== Q42806 (Pyruvate kinase, cytosolic isozyme), Glycine max ==

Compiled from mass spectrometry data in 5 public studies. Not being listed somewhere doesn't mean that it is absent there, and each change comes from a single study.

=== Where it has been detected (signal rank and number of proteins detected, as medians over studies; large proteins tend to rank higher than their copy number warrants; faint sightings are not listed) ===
• miso (microbial community with Glycine max) — no. 180 of 1200 (1 study)
• tofu — no. 190 of 1300 (1 study)
• alternative protein food — no. 820 of 4300 (1 study)
• tempeh (microbial community with Glycine max) — no. 580 of 1100 (1 study)
• leaf — no. 1100 of 1800 (2 studies, 900 to 1200)
• seed — no. 1700 of 3500 (1 study)

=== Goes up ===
• low phosphate vs high phosphate [first trifoliate leaves of soybean (Williams 82) seedlings grown hydroponically]: 1.7× (n=3)